**Homo sapiens Homeobox protein Hox-A4 (HOXA4)**

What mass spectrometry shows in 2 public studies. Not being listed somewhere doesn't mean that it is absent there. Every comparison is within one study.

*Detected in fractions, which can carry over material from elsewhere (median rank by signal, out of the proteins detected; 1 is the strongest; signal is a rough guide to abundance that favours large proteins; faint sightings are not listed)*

K562 cells, lysosomes [no. 980 of 3700 (1 study)]

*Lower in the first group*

ATP6V1E1 knockdown vs non-targeting control [lysosomes isolated by Lyso-IP from human K562 CRISPRi cells (total lysosomal extract)]: 2.5-fold (n=3)

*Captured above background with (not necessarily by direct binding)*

mEGFP-STXBP5 VAMP-like domain pull-down vs mEGFP alone [GFP-nanobody pull-downs from human endothelial cells expressing mEGFP-tagged proteins]: quantified only in VLD pull-down (n=3)